== Human serum proteins on the first day after elective surgery compared with before surgery ==

Serum taken from surgical patients on the first postoperative day, in intensive care, was compared with serum from the same patients drawn just after induction of anaesthesia. The operations were mainly cardiac surgery, with or without cardiopulmonary bypass, and orthopaedic procedures. In the day after major surgery the liver mounts an acute-phase response and the blood typically shows an increase in neutrophils.

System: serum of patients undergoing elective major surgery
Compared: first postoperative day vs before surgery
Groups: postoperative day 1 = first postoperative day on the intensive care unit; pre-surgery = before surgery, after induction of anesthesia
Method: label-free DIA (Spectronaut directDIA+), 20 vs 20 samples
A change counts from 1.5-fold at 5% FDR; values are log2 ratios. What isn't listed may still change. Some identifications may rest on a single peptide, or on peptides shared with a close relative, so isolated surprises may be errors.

Of 607 proteins tested, 65 were higher and 11 lower in “postoperative day 1” than in “pre-surgery”.

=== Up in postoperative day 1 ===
CRP | +7.2
SAA1 | +7.1
SAA2 | +6.1
CHI3L1 | +3.5
MB | +2.6
LBP | +2.5
S100A8 | +2.4
LRG1 | +2.3
PTX3 | +2.1
S100A9 | +2.1
HTRA1 | +1.9
CTSG | +1.8
TKT | +1.6
H4C1 | +1.6
FGG | +1.5
H2BC12/H2BC11/H2BC17/… | +1.5
MMP9 | +1.4
VWF | +1.4
PSMA1 | +1.4
FGB | +1.4
ELANE | +1.3
LDHA | +1.3
MPO | +1.3
LTF | +1.3
PRTN3 | +1.3
LTA4H | +1.2
SERPINA3 | +1.2
CKM | +1.2
OSMR | +1.2
MAN1A1 | +1.2
CAT | +1.1
H2AC4/H2AZ1/H2AC11/… | +1.1
SEMA4B | +1.1
ACTA2/ACTG2 | +1.1
PGAM1 | +1.1
ORM1 | +1.0
VCL | +1.0
LDHB | +1.0
ACTB/ACTG1 | +1.0
EXT1 | +0.9
GPI | +0.9
F8 | +0.9
SPARCL1 | +0.9
PKM | +0.9
SERPINA10 | +0.9
CD14 | +0.9
MYH11 | +0.8
S100A12 | +0.8
PSMB2 | +0.8
TALDO1 | +0.8
GANAB | +0.8
IMPG2 | +0.7
YWHAB | +0.7
GSTO1 | +0.7
MSN | +0.7
PVR | +0.7
IGFBP2 | +0.7
SERPINA1 | +0.7
APOA5 | +0.7
ALDOA | +0.7
PFN1 | +0.7
CALR | +0.6
BPGM | +0.6
S100A6 | +0.6
ITGAL | +0.6

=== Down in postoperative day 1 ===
SPP2 | -1.3
HP | -1.3
ADH1A | -1.1
RARRES2 | -0.9
ANTXR1 | -0.9
APOC4 | -0.8
SERPINA5 | -0.7
ANTXR2 | -0.7
CPQ | -0.7
SERPIND1 | -0.6
PCOLCE | -0.6

C-reactive protein and serum amyloid A-1 and A-2 rise most steeply, alongside lipopolysaccharide-binding protein, LRG1 and pentraxin-3, the classic acute-phase response to surgical trauma. Neutrophil granule proteins rise as well (cathepsin G, elastase, myeloblastin, myeloperoxidase, lactotransferrin, MMP9, S100A8/A9), reflecting neutrophil mobilisation and degranulation. Fibrinogen chains, von Willebrand factor and factor VIII are also higher, while haptoglobin is lower, likely because it was consumed binding free haemoglobin released during surgery.